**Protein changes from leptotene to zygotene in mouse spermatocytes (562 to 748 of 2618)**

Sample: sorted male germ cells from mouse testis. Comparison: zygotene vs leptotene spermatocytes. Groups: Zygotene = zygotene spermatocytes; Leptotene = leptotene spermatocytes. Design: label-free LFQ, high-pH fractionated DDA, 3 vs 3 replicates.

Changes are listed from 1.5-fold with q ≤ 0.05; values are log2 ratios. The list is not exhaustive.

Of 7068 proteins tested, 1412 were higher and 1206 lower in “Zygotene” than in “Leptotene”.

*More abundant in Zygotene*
Odr4 – Protein odr-4 homolog — +1.9, 3/3 agree
Golga7 – Golgin subfamily A member 7 — +1.9, 3/3 agree
Topbp1 – DNA topoisomerase 2-binding protein 1 — +1.9, 3/3 agree
Cby2 – Protein chibby homolog 2 — +1.9, 3/3 agree
Kif3c – Kinesin-like protein KIF3C — +1.9, 2/2 agree
Agpat5 – 1-acyl-sn-glycerol-3-phosphate acyltransferase epsilon — +1.9, 3/3 agree
Lypd4 – Ly6/PLAUR domain-containing protein 4 — +1.9, 3/3 agree
Meig1 – Meiosis-expressed gene 1 protein — +1.9, 3/3 agree
Ccnb2 – G2/mitotic-specific cyclin-B2 — +1.9, 3/3 agree
Klhl9 – Kelch-like protein 9 — +1.9, 3/3 agree
Slc33a1 – Acetyl-coenzyme A transporter 1 — +1.9, 3/3 agree
Atr – Serine/threonine-protein kinase ATR — +1.9, 3/3 agree
Cdkl2 – Cyclin-dependent kinase-like 2 — +1.9, 3/3 agree
Tfb1m – Dimethyladenosine transferase 1, mitochondrial — +1.9, 3/3 agree
Pex11g – Peroxisomal membrane protein 11C — +1.9, 3/3 agree
Tmx4 – Thioredoxin-related transmembrane protein 4 — +1.9, 3/3 agree
Rad9b – Cell cycle checkpoint control protein RAD9B — +1.8, 3/3 agree
Adad1 – Adenosine deaminase domain-containing protein 1 — +1.8, 3/3 agree
Usp42 – Ubiquitin carboxyl-terminal hydrolase 42 — +1.8, 3/3 agree
H2-K1 – H-2 class I histocompatibility antigen, K-B alpha chain — +1.8, 3/3 agree
Sugp2 – SURP and G-patch domain-containing protein 2 — +1.8, 3/3 agree
Sprtn – DNA-dependent metalloprotease SPRTN — +1.8, 3/3 agree
Gtsf1 – Gametocyte-specific factor 1 — +1.8, 3/3 agree
Dpp8 – Dipeptidyl peptidase 8 — +1.8, 3/3 agree
Pbp2 – Phosphatidylethanolamine-binding protein 2 — +1.8, 3/3 agree
Dnaaf1 – Dynein axonemal assembly factor 1 — +1.8, 3/3 agree
Rxylt1 – Ribitol-5-phosphate xylosyltransferase 1 — +1.8, 3/3 agree
Mrpl35 – Large ribosomal subunit protein bL35m — +1.8, 3/3 agree
Rab2b – Ras-related protein Rab-2B — +1.8, 3/3 agree
Dnah8 – Dynein axonemal heavy chain 8 — +1.8, 3/3 agree
Tmem161b – Transmembrane protein 161B — +1.8, 3/3 agree
Qsox1 – Sulfhydryl oxidase 1 — +1.8, 3/3 agree
Smarcad1 – SWI/SNF-related matrix-associated actin-dependent regulator of chromatin subfamily A containing DEAD/H box 1 — +1.8, 3/3 agree
Mpc2 – Mitochondrial pyruvate carrier 2 — +1.8, 3/3 agree
Rhbdd3 – Rhomboid domain-containing protein 3 — +1.8, 3/3 agree
H1-7 – Testis-specific H1 histone — +1.8, 3/3 agree
Mau2 – MAU2 chromatid cohesion factor homolog — +1.8, 3/3 agree
Ticrr – Treslin — +1.8, 3/3 agree
Hmgcr – 3-hydroxy-3-methylglutaryl-coenzyme A reductase — +1.8, 3/3 agree
Rgs12 – Regulator of G-protein signaling 12 — +1.8, 3/3 agree
Cspg4 – Chondroitin sulfate proteoglycan 4 — +1.8, 3/3 agree
Nipbl – Nipped-B-like protein — +1.8, 3/3 agree
Erlec1 – Endoplasmic reticulum lectin 1 — +1.8, 3/3 agree
Mboat7 – Membrane-bound acylglycerophosphatidylinositol O-acyltransferase MBOAT7 — +1.8, 3/3 agree
Manf – Mesencephalic astrocyte-derived neurotrophic factor — +1.8, 3/3 agree
Hormad1 – HORMA domain-containing protein 1 — +1.8, 3/3 agree
Fbrs – Probable fibrosin-1 — +1.7, 3/3 agree
Tspyl1 – Testis-specific Y-encoded-like protein 1 — +1.7, 3/3 agree
Arhgap23 – Rho GTPase-activating protein 23 — +1.7, 3/3 agree
Macf1 – Microtubule-actin cross-linking factor 1, isoforms 1/2/3/4 — +1.7, 3/3 agree
Nid2 – Nidogen-2 — +1.7, 3/3 agree
Ugt8 – 2-hydroxyacylsphingosine 1-beta-galactosyltransferase — +1.7, 3/3 agree
Pradc1 – Protease-associated domain-containing protein 1 — +1.7, 3/3 agree
Mfsd8 – Major facilitator superfamily domain-containing protein 8 — +1.7, 3/3 agree
Dpep3 – Dipeptidase 3 — +1.7, 3/3 agree
Fastkd5 – FAST kinase domain-containing protein 5, mitochondrial — +1.7, 3/3 agree
Gab2 – GRB2-associated-binding protein 2 — +1.7, 3/3 agree
Iscu – Iron-sulfur cluster assembly enzyme ISCU — +1.7, 3/3 agree
Spa17 – Sperm surface protein Sp17 — +1.7, 3/3 agree
Atp6ap2 – Renin receptor — +1.7, 3/3 agree
Ptpmt1 – Phosphatidylglycerophosphatase and protein-tyrosine phosphatase 1 — +1.7, 3/3 agree
Zgrf1 – 5'-3' DNA helicase ZGRF1 — +1.7, 3/3 agree
Ap1s2 – AP-1 complex subunit sigma-2 — +1.7, 3/3 agree
Alg3 – Dol-P-Man:Man(5)GlcNAc(2)-PP-Dol alpha-1,3-mannosyltransferase — +1.7, 3/3 agree
Sycp1 – Synaptonemal complex protein 1 — +1.7, 3/3 agree
Atf7ip2 – Activating transcription factor 7-interacting protein 2 — +1.7, 3/3 agree
Terf1 – Telomeric repeat-binding factor 1 — +1.7, 3/3 agree
Mrm1 – rRNA methyltransferase 1, mitochondrial — +1.7, 3/3 agree
Them4 – Acyl-coenzyme A thioesterase THEM4 — +1.7, 3/3 agree
Spcs1 – Signal peptidase complex subunit 1 — +1.7, 3/3 agree
Spint2 – Kunitz-type protease inhibitor 2 — +1.7, 3/3 agree
Tmem126b – Complex I assembly factor TMEM126B, mitochondrial — +1.7, 3/3 agree
Q99KU6 – Bombesin receptor-activated protein C6orf89 homolog — +1.7, 3/3 agree
Gpr89 – Golgi pH regulator — +1.7, 3/3 agree
Slc25a32 – Solute carrier family 25 member 32 — +1.7, 3/3 agree
Myo1d – Unconventional myosin-Id — +1.7, 3/3 agree
Kdm4a – Lysine-specific demethylase 4A — +1.7, 3/3 agree
Bltp1 – Bridge-like lipid transfer protein family member 1 — +1.6, 3/3 agree
Cox16 – Cytochrome c oxidase assembly protein COX16 homolog, mitochondrial — +1.6, 3/3 agree
Fam234a – Protein FAM234A — +1.6, 3/3 agree
Rad21l1 – Double-strand-break repair protein rad21-like protein 1 — +1.6, 3/3 agree
Sec62 – Translocation protein SEC62 — +1.6, 3/3 agree
Carm1 – Histone-arginine methyltransferase CARM1 — +1.6, 3/3 agree
Meak7 – MTOR-associated protein MEAK7 — +1.6, 2/2 agree
Foxred1 – FAD-dependent oxidoreductase domain-containing protein 1 — +1.6, 3/3 agree
Dnajb11 – DnaJ homolog subfamily B member 11 — +1.6, 3/3 agree
Slc25a17 – Peroxisomal membrane protein PMP34 — +1.6, 3/3 agree
Ggh – Gamma-glutamyl hydrolase — +1.6, 3/3 agree
Diablo – Diablo IAP-binding mitochondrial protein — +1.6, 3/3 agree
Inhba – Inhibin beta A chain — +1.6, 3/3 agree
Agpat1 – 1-acyl-sn-glycerol-3-phosphate acyltransferase alpha — +1.6, 3/3 agree
Rnf167 – E3 ubiquitin-protein ligase RNF167 — +1.6, 3/3 agree
Abcb9 – ABC-type oligopeptide transporter ABCB9 — +1.6, 3/3 agree

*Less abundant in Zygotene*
Stat5b – Signal transducer and activator of transcription 5B — -1.8, 3/3 agree
Pum2 – Pumilio homolog 2 — -1.8, 3/3 agree
Nedd4l – E3 ubiquitin-protein ligase NEDD4-like — -1.8, 3/3 agree
Prmt3 – Protein arginine N-methyltransferase 3 — -1.8, 3/3 agree
Cks1b – Cyclin-dependent kinases regulatory subunit 1 — -1.8, 3/3 agree
Dnah3 – Dynein axonemal heavy chain 3 — -1.8, 3/3 agree
Pak1 – Serine/threonine-protein kinase PAK 1 — -1.8, 3/3 agree
Tbc1d25 – TBC1 domain family member 25 — -1.8, 3/3 agree
Phka1 – Phosphorylase b kinase regulatory subunit alpha, skeletal muscle isoform — -1.8, 3/3 agree
Ercc4 – DNA repair endonuclease XPF — -1.7, 3/3 agree
Psmd10 – 26S proteasome non-ATPase regulatory subunit 10 — -1.7, 3/3 agree
Samd4a – Protein Smaug homolog 1 — -1.7, 2/2 agree
Aggf1 – Angiogenic factor with G patch and FHA domains 1 — -1.7, 3/3 agree
Mcl1 – Induced myeloid leukemia cell differentiation protein Mcl-1 homolog — -1.7, 3/3 agree
Irf2bp1 – Interferon regulatory factor 2-binding protein 1 — -1.7, 3/3 agree
Ckb – Creatine kinase B-type — -1.7, 3/3 agree
Znf410 – Zinc finger protein 410 — -1.7, 3/3 agree
Prmt9 – Protein arginine N-methyltransferase 9 — -1.7, 3/3 agree
Mbnl1 – Muscleblind-like protein 1 — -1.7, 3/3 agree
Msmo1 – Methylsterol monooxygenase 1 — -1.7, 2/2 agree
Sh3bp2 – SH3 domain-binding protein 2 — -1.7, 3/3 agree
Rras2 – Ras-related protein R-Ras2 — -1.7, 3/3 agree
Brsk2 – Serine/threonine-protein kinase BRSK2 — -1.7, 3/3 agree
Sall4 – Sal-like protein 4 — -1.7, 3/3 agree
Men1 – Menin — -1.7, 3/3 agree
Rnaseh2c – Ribonuclease H2 subunit C — -1.7, 3/3 agree
Rnf25 – E3 ubiquitin-protein ligase RNF25 — -1.7, 3/3 agree
Cdc7 – Cell division cycle 7-related protein kinase — -1.7, 3/3 agree
Rcor2 – REST corepressor 2 — -1.7, 3/3 agree
Dnmt3a – DNA (cytosine-5)-methyltransferase 3A — -1.7, 3/3 agree
Ddx55 – ATP-dependent RNA helicase DDX55 — -1.7, 3/3 agree
Nedd4 – E3 ubiquitin-protein ligase NEDD4 — -1.7, 3/3 agree
Txn – Thioredoxin — -1.7, 3/3 agree
Tom1l1 – TOM1-like protein 1 — -1.7, 3/3 agree
Atad5 – ATPase family AAA domain-containing protein 5 — -1.6, 3/3 agree
Klc3 – Kinesin light chain 3 — -1.6, 3/3 agree
Snapc3 – snRNA-activating protein complex subunit 3 — -1.6, 3/3 agree
Ulk3 – Serine/threonine-protein kinase ULK3 — -1.6, 3/3 agree
Maged1 – Melanoma-associated antigen D1 — -1.6, 3/3 agree
Tyms – Thymidylate synthase — -1.6, 3/3 agree
Ajuba – LIM domain-containing protein ajuba — -1.6, 2/2 agree
Helz – Probable helicase with zinc finger domain — -1.6, 3/3 agree
Pawr – PRKC apoptosis WT1 regulator protein — -1.6, 3/3 agree
Dock1 – Dedicator of cytokinesis protein 1 — -1.6, 3/3 agree
Bola1 – BolA-like protein 1 — -1.6, 3/3 agree
Kif20a – Kinesin-like protein KIF20A — -1.6, 3/3 agree
Mtmr7 – Phosphatidylinositol-3-phosphate phosphatase MTMR7 — -1.6, 3/3 agree
Epn1 – Epsin-1 — -1.6, 3/3 agree
Fbxo9 – F-box only protein 9 — -1.6, 3/3 agree
Bag2 – BAG family molecular chaperone regulator 2 — -1.6, 3/3 agree
Rc3h1 – Roquin-1 — -1.6, 3/3 agree
Ehmt2 – Histone-lysine N-methyltransferase EHMT2 — -1.6, 3/3 agree
Rrm2 – Ribonucleoside-diphosphate reductase subunit M2 — -1.6, 3/3 agree
Mki67 – Proliferation marker protein Ki-67 — -1.6, 3/3 agree
Psme3ip1 – PSME3-interacting protein — -1.6, 3/3 agree
Ormdl3 – ORM1-like protein 3 — -1.6, 3/3 agree
Per1 – Period circadian protein homolog 1 — -1.6, 2/2 agree
Cert1 – Ceramide transfer protein — -1.6, 3/3 agree
Dnaaf2 – Protein kintoun — -1.6, 3/3 agree
Nr2c2ap – Nuclear receptor 2C2-associated protein — -1.6, 3/3 agree
Commd7 – COMM domain-containing protein 7 — -1.6, 3/3 agree
Snta1 – Alpha-1-syntrophin — -1.6, 3/3 agree
Gigyf1 – GRB10-interacting GYF protein 1 — -1.6, 3/3 agree
Pole2 – DNA polymerase epsilon subunit 2 — -1.6, 3/3 agree
Ndrg1 – Protein NDRG1 — -1.6, 3/3 agree
Fam120b – Constitutive coactivator of peroxisome proliferator-activated receptor gamma — -1.6, 3/3 agree
Mier1 – Mesoderm induction early response protein 1 — -1.6, 3/3 agree
Agtrap – Type-1 angiotensin II receptor-associated protein — -1.6, 3/3 agree
Ap3m2 – AP-3 complex subunit mu-2 — -1.6, 3/3 agree
Ppp2r2d – Serine/threonine-protein phosphatase 2A 55 kDa regulatory subunit B delta isoform — -1.6, 3/3 agree
Pdcd2 – Programmed cell death protein 2 — -1.6, 3/3 agree
Bahd1 – Bromo adjacent homology domain-containing 1 protein — -1.6, 3/3 agree
Tcf25 – Ribosome quality control complex subunit TCF25 — -1.6, 3/3 agree
Tra2a – Transformer-2 protein homolog alpha — -1.6, 3/3 agree
Tpm4 – Tropomyosin alpha-4 chain — -1.6, 3/3 agree
Crcp – DNA-directed RNA polymerase III subunit RPC9 — -1.5, 3/3 agree
Rbm4 – RNA-binding protein 4 — -1.5, 3/3 agree
Map3k2 – Mitogen-activated protein kinase kinase kinase 2 — -1.5, 3/3 agree
Recql4 – ATP-dependent DNA helicase Q4 — -1.5, 3/3 agree
Lrrcc1 – Leucine-rich repeat and coiled-coil domain-containing protein 1 — -1.5, 3/3 agree
Ctdspl2 – CTD small phosphatase-like protein 2 — -1.5, 3/3 agree
Alg10b – Dol-P-Glc:Glc(2)Man(9)GlcNAc(2)-PP-Dol alpha-1,2-glucosyltransferase — -1.5, 3/3 agree
Rnf31 – E3 ubiquitin-protein ligase RNF31 — -1.5, 3/3 agree
Rad21 – Double-strand-break repair protein rad21 homolog — -1.5, 3/3 agree
Rasa2 – Ras GTPase-activating protein 2 — -1.5, 3/3 agree
Sp3 – Transcription factor Sp3 — -1.5, 3/3 agree
Polr3h – DNA-directed RNA polymerase III subunit RPC8 — -1.5, 3/3 agree
Xrcc3 – DNA repair protein XRCC3 — -1.5, 3/3 agree
Lum – Lumican — -1.5, 3/3 agree
Med29 – Mediator of RNA polymerase II transcription subunit 29 — -1.5, 3/3 agree
Fbxo21 – F-box only protein 21 — -1.5, 3/3 agree
Mastl – Serine/threonine-protein kinase greatwall — -1.5, 3/3 agree
Rcbtb1 – RCC1 and BTB domain-containing protein 1 — -1.5, 3/3 agree
Radx – RPA-related protein RADX — -1.5, 3/3 agree